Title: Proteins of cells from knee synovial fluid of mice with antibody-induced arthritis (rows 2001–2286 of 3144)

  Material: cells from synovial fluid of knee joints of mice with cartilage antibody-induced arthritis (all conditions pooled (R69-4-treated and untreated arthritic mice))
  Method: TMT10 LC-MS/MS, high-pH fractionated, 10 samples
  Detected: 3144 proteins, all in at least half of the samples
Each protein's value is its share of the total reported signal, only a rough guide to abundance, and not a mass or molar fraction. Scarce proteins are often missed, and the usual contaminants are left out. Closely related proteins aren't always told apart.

  Arhgap31 [A6X8Z5] [60 ppm]
  Pld4 [Q8BG07] [60 ppm]
  Pfdn1 [Q9CWM4] [60 ppm]
  Ssr1 [Q9CY50] [59 ppm]
  Camk1/Camk1d [Q91YS8] [59 ppm]
  Dtymk [P97930] [59 ppm]
  Nup214 [Q80U93] [59 ppm]
  Mtch2 [Q791V5] [59 ppm]
  Pdhb [Q9D051] [59 ppm]
  Cebpb [P28033] [59 ppm]
  Babam2 [Q8K3W0] [59 ppm]
  Mindy1 [Q76LS9] [59 ppm]
  Siae [P70665] [59 ppm]
  Eef1e1 [Q9D1M4] [59 ppm]
  Appl1 [Q8K3H0] [59 ppm]
  Rprd1b [Q9CSU0] [59 ppm]
  Asrgl1 [Q8C0M9] [58 ppm]
  Dynlrb1 [P62627] [58 ppm]
  Srgap2 [Q91Z67] [58 ppm]
  Nedd8 [P29595] [58 ppm]
  Reps1 [O54916] [58 ppm]
  Rnf13 [O54965] [58 ppm]
  Cops6 [O88545] [58 ppm]
  Apoc2 [Q05020] [58 ppm]
  Mcu [Q3UMR5] [58 ppm]
  Itpa [Q9D892] [58 ppm]
  Spag9 [Q58A65] [58 ppm]
  Slc35b2 [Q91ZN5] [58 ppm]
  Grk6 [O70293] [58 ppm]
  Srrm2 [Q8BTI8] [58 ppm]
  Ifi30 [Q9ESY9] [58 ppm]
  Arhgap15 [Q811M1] [57 ppm]
  Pilra [Q2YFS3] [57 ppm]
  Sort1 [Q6PHU5] [57 ppm]
  Atp13a1 [Q9EPE9] [57 ppm]
  Ipcef1 [Q5DU31] [57 ppm]
  Gatd3 [Q9D172] [57 ppm]
  Exoc5 [Q3TPX4] [57 ppm]
  Sdf2l1 [Q9ESP1] [57 ppm]
  Lcmt1 [A2RTH5] [57 ppm]
  Ehbp1l1 [Q99MS7] [57 ppm]
  Ufc1 [Q9CR09] [57 ppm]
  Pag1 [Q3U1F9] [57 ppm]
  Myo1c [Q9WTI7] [57 ppm]
  Twf1 [Q91YR1] [56 ppm]
  Vti1b [O88384] [56 ppm]
  Nasp [Q99MD9] [56 ppm]
  Gatm [Q9D964] [56 ppm]
  Top2a [Q01320] [56 ppm]
  Edc4 [Q3UJB9] [56 ppm]
  Nceh1 [Q8BLF1] [56 ppm]
  Vav3 [Q9R0C8] [56 ppm]
  Pi16 [Q9ET66] [56 ppm]
  Cyb5a [P56395] [56 ppm]
  Ascc3 [E9PZJ8] [56 ppm]
  Plekhf2 [Q91WB4] [56 ppm]
  Ccdc93 [Q7TQK5] [56 ppm]
  Stat6 [P52633] [56 ppm]
  Epb41l2 [O70318] [55 ppm]
  Nt5e [Q61503] [55 ppm]
  Vps25 [Q9CQ80] [55 ppm]
  Nup54 [Q8BTS4] [55 ppm]
  Bub3 [Q9WVA3] [55 ppm]
  Sar1a [P36536] [55 ppm]
  Parp3 [Q3ULW8] [55 ppm]
  Hspa14 [Q99M31] [55 ppm]
  Gng12 [Q9DAS9] [55 ppm]
  Atp6ap1 [Q9R1Q9] [55 ppm]
  Pgrmc2 [Q80UU9] [54 ppm]
  Habp2 [Q8K0D2] [54 ppm]
  Nisch [Q80TM9] [54 ppm]
  Memo1 [Q91VH6] [54 ppm]
  Timp2 [P25785] [54 ppm]
  Ppp1r12c [Q3UMT1] [54 ppm]
  Srsf6 [Q3TWW8] [54 ppm]
  Ikbkb [O88351] [54 ppm]
  Pde12 [Q3TIU4] [54 ppm]
  Glul [P15105] [54 ppm]
  AI182371 [Q8BWS8] [54 ppm]
  Lyst [P97412] [54 ppm]
  Uqcr10 [Q8R1I1] [54 ppm]
  Prdx3 [P20108] [54 ppm]
  Col1a1 [P11087] [54 ppm]
  Cept1 [Q8BGS7] [53 ppm]
  Plbd2 [Q3TCN2] [53 ppm]
  Tlr13 [Q6R5N8] [53 ppm]
  Tbcd [Q8BYA0] [53 ppm]
  Bri3bp [Q8BXV2] [53 ppm]
  Mgl2 [Q8JZN1] [53 ppm]
  Bag1 [Q60739] [53 ppm]
  Lrrc25 [Q8K1T1] [53 ppm]
  Acod1 [P54987] [53 ppm]
  Ufd1 [P70362] [53 ppm]
  Krt8 [P11679] [53 ppm]
  Exoc1 [Q8R3S6] [53 ppm]
  Cyb5b [Q9CQX2] [52 ppm]
  Rps6kb1/Rps6kb2 [Q8BSK8] [52 ppm]
  Cd37 [Q61470] [52 ppm]
  Eloa [Q8CB77] [52 ppm]
  Zfand2b [Q91X58] [52 ppm]
  Creld2 [Q9CYA0] [52 ppm]
  Csnk2a1 [Q60737] [52 ppm]
  Ddx21 [Q9JIK5] [52 ppm]
  Napsa [O09043] [52 ppm]
  Hspa2 [P17156] [52 ppm]
  Nipsnap3b [Q9CQE1] [52 ppm]
  Urod [P70697] [52 ppm]
  Msh2 [P43247] [52 ppm]
  Psmd10 [Q9Z2X2] [52 ppm]
  Pla2g4a [P47713] [51 ppm]
  Pfkfb3 [A7UAK4] [51 ppm]
  Chmp3 [Q9CQ10] [51 ppm]
  Tbl1xr1 [Q8BHJ5] [51 ppm]
  Cdc73 [Q8JZM7] [51 ppm]
  Taf15 [Q8BQ46] [51 ppm]
  Gbp7 [Q91Z40] [51 ppm]
  Stap1 [Q9JM90] [51 ppm]
  Cald1 [E9QA15] [51 ppm]
  Vac14 [Q80WQ2] [51 ppm]
  Ppp4r1 [Q8K2V1] [51 ppm]
  Spcs1 [Q9D958] [51 ppm]
  Camk2g [Q923T9] [51 ppm]
  Plp2 [Q9R1Q7] [51 ppm]
  Specc1 [Q5SXY1] [50 ppm]
  Cope [O89079] [50 ppm]
  Dr1 [Q91WV0] [50 ppm]
  Tbc1d13 [Q8R3D1] [50 ppm]
  Rbbp7 [Q60973] [50 ppm]
  Igkv5-39 [A0A075B5M7] [50 ppm]
  Abcd3 [P55096] [50 ppm]
  Acad9 [Q8JZN5] [50 ppm]
  Acbd3 [Q8BMP6] [50 ppm]
  Sell [P18337] [50 ppm]
  Clec7a [Q6QLQ4] [50 ppm]
  Atp5me [Q06185] [50 ppm]
  Slc66a3 [Q8C6U2] [50 ppm]
  Samm50 [Q8BGH2] [50 ppm]
  Lrrc40 [Q9CRC8] [50 ppm]
  Exoc6 [Q8R313] [50 ppm]
  Amdhd2 [Q8JZV7] [50 ppm]
  Nrm [Q8VC65] [50 ppm]
  Rnf114 [Q9ET26] [50 ppm]
  Csnk1a1 [Q8BK63] [50 ppm]
  Mthfs [Q9D110] [50 ppm]
  Ubxn4 [Q8VCH8] [49 ppm]
  Arl6ip1 [Q9JKW0] [49 ppm]
  Rgs18 [Q99PG4] [49 ppm]
  Gak [Q99KY4] [49 ppm]
  Lamtor1 [Q9CQ22] [49 ppm]
  Trappc8 [A0A286YCX6] [49 ppm]
  Ntpcr [Q9CQA9] [49 ppm]
  Cops8 [Q8VBV7] [49 ppm]
  Purb [O35295] [49 ppm]
  Plau [P06869] [49 ppm]
  Srgn [P13609] [49 ppm]
  Znf207 [Q9JMD0] [49 ppm]
  Osbpl2 [Q8BX94] [49 ppm]
  Dlat [Q8BMF4] [49 ppm]
  Clec4a [Q9QZ15] [49 ppm]
  Q91V76 – Ester hydrolase C11orf54 homolog [49 ppm]
  Letm1 [Q9Z2I0] [48 ppm]
  Soat1 [Q61263] [48 ppm]
  Q5XFY8 – Ig-like domain-containing protein [48 ppm]
  Adap1 [E9PY16] [48 ppm]
  Rassf5 [Q5EBH1] [48 ppm]
  Mcts1 [Q9DB27] [48 ppm]
  Ppp1r9b [Q6R891] [48 ppm]
  Shc1 [P98083] [48 ppm]
  Syap1 [Q9D5V6] [48 ppm]
  Isg20 [Q9JL16] [48 ppm]
  Pld1 [Q9Z280] [48 ppm]
  Dnajc7 [Q9QYI3] [48 ppm]
  Snrpb2 [Q9CQI7] [48 ppm]
  Chad [O55226] [48 ppm]
  Prkab1 [Q9R078] [48 ppm]
  Gls [D3Z7P3] [48 ppm]
  Ctbp2 [P56546] [47 ppm]
  Lrrfip2 [A0A0G2JEP4] [47 ppm]
  Pgrmc1 [O55022] [47 ppm]
  Dpm1 [O70152] [47 ppm]
  Clic4 [Q9QYB1] [47 ppm]
  As3mt [Q91WU5] [47 ppm]
  Pnpo [Q91XF0] [47 ppm]
  Pik3cb [Q8BTI9] [47 ppm]
  Rps29 [P62274] [47 ppm]
  Stk24 [Q99KH8] [47 ppm]
  Chchd3 [Q9CRB9] [47 ppm]
  Rtn3 [Q9ES97] [47 ppm]
  Kras [P32883] [47 ppm]
  Rnaset2b/Rnaset2a [C0HKG6] [47 ppm]
  Rbm12 [Q8R4X3] [47 ppm]
  Plod3 [Q9R0E1] [47 ppm]
  Abcf1 [Q6P542] [46 ppm]
  Lpgat1 [Q91YX5] [46 ppm]
  Arpc1a [Q9R0Q6] [46 ppm]
  Rel [P15307] [46 ppm]
  Cul4a [Q3TCH7] [46 ppm]
  Rbms1 [Q91W59] [46 ppm]
  Iqsec1 [Q8R0S2] [46 ppm]
  Mien1 [Q9CQ86] [46 ppm]
  Chchd2 [Q9D1L0] [46 ppm]
  Ear6 [Q923L7] [46 ppm]
  Prpf38b [Q80SY5] [46 ppm]
  Kpna4 [O35343] [46 ppm]
  Pgm3 [Q9CYR6] [46 ppm]
  Abhd12 [Q99LR1] [46 ppm]
  Rnaseh2b [Q80ZV0] [46 ppm]
  Rnaseh2a [Q9CWY8] [46 ppm]
  Preb [Q9WUQ2] [46 ppm]
  Ripk3 [Q9QZL0] [46 ppm]
  Timm50 [Q9D880] [46 ppm]
  Washc5 [Q8C2E7] [46 ppm]
  Arglu1 [Q3UL36] [46 ppm]
  Plekha2 [Q9ERS5] [46 ppm]
  Ap2s1 [P62743] [45 ppm]
  Skic8 [Q9ERF3] [45 ppm]
  Prpf4 [Q9DAW6] [45 ppm]
  Bid [P70444] [45 ppm]
  Pcyt1a [P49586] [45 ppm]
  Stt3b [Q3TDQ1] [45 ppm]
  Kif2a [P28740] [45 ppm]
  Ap3s1 [Q9DCR2] [45 ppm]
  Dck [P43346] [45 ppm]
  Fbln1 [Q08879] [45 ppm]
  Gpcpd1 [Q8C0L9] [45 ppm]
  Tnfaip8l2 [Q9D8Y7] [45 ppm]
  Eif5b [Q05D44] [45 ppm]
  Cuta [Q9CQ89] [45 ppm]
  Golga2 [Q921M4] [45 ppm]
  Nup85 [Q8R480] [45 ppm]
  Exoc8 [Q6PGF7] [45 ppm]
  Adissp [Q9D1K7] [45 ppm]
  Sypl1 [O09117] [44 ppm]
  Psen1 [P49769] [44 ppm]
  Mlkl [Q9D2Y4] [44 ppm]
  Ivd [Q9JHI5] [44 ppm]
  Lgals9 [O08573] [44 ppm]
  Gnaq [P21279] [44 ppm]
  Tkfc [Q8VC30] [44 ppm]
  Chst12 [Q99LL3] [44 ppm]
  Cd84 [Q18PI6] [44 ppm]
  Septin6 [Q9R1T4] [44 ppm]
  Spi1 [P17433] [44 ppm]
  Sirpb1b [Q3U390] [44 ppm]
  Vkorc1l1 [Q6TEK5] [44 ppm]
  Nedd4 [P46935] [43 ppm]
  Idh3g [P70404] [43 ppm]
  Gsk3a [Q2NL51] [43 ppm]
  Oas1a [P11928] [43 ppm]
  Setd3 [Q91WC0] [43 ppm]
  Pgam2 [O70250] [43 ppm]
  Nfam1 [Q8R4V1] [43 ppm]
  Acox3 [Q9EPL9] [43 ppm]
  Cherp [Q8CGZ0] [43 ppm]
  Nsun2 [Q1HFZ0] [43 ppm]
  Nrbp1 [Q99J45] [43 ppm]
  Sephs2 [P97364] [43 ppm]
  Actr10 [Q9QZB7] [43 ppm]
  Polr2e [Q80UW8] [42 ppm]
  Ppp2r5d [Q99PC9] [42 ppm]
  Galnt2 [Q6PB93] [42 ppm]
  Bcl2l13 [P59017] [42 ppm]
  Ighg2b [A0A0F7R1P3] [42 ppm]
  Naaa [Q9D7V9] [42 ppm]
  Ifit1 [Q64282] [42 ppm]
  Itih5 [Q8BJD1] [42 ppm]
  Jpt1 [P97825] [42 ppm]
  Gabarapl2 [P60521] [42 ppm]
  Diaph2 [O70566] [42 ppm]
  Wbp2 [P97765] [42 ppm]
  Mcl1 [P97287] [42 ppm]
  Stxbp3 [Q60770] [42 ppm]
  Map7d1 [A2AJI0] [42 ppm]
  Masp2 [Q91WP0] [42 ppm]
  Mpst [Q99J99] [42 ppm]
  Cavin1 [O54724] [42 ppm]
  Sumo1 [P63166] [42 ppm]
  Ppp1r18 [Q8BQ30] [42 ppm]
  Huwe1 [Q7TMY8] [42 ppm]
  Trappc6b [Q9D289] [42 ppm]
  Arhgef7 [Q9ES28] [42 ppm]
  Lmf2 [Q8C3X8] [42 ppm]
  Mov10 [P23249] [42 ppm]
  Stoml2 [Q99JB2] [42 ppm]
  Nudt4/Nudt11/Nudt10 [Q8R2U6] [42 ppm]
  Taf10 [Q8K0H5] [41 ppm]